Chlorocebus sabaeus MEMO1, Mediator of cell motility 1

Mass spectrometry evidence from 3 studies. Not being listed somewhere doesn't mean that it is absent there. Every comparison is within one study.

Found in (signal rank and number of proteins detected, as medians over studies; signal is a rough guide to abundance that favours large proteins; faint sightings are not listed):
* Vero E6 cells (Chlorocebus sabaeus with Severe acute respiratory syndrome coronavirus 2) [rank 2400 of 5300 (2 studies, 2000 to 2700)]
* COS-7 cells [rank 3600 of 7900 (1 study)]
* Vero E6 cells [rank 3200 of 6100 (1 study)]